**At3g03270, Hypoxia Responsive Universal Stress Protein 1 in Arabidopsis thaliana [AT3G03270]**

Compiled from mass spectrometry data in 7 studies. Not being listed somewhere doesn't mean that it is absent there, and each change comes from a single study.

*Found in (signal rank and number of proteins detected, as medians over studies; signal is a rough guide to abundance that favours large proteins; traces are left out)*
- root; rank 2100 of 7100 (2 studies, 1200 to 2900)
- seedling; rank 2200 of 4300 (4 studies, 1600 to 3400)

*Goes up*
- nitrogen starvation vs control with nitrogen, in atg5 knockout [Arabidopsis thaliana plants]: 1.9-fold (n=4)
- nitrogen starvation vs control with nitrogen, in atg7 knockout [Arabidopsis thaliana plants]: 2.3-fold (n=4)
- nitrogen starvation vs control with nitrogen, in atg8 nine-gene mutant [Arabidopsis thaliana plants]: 2.4-fold (n=4)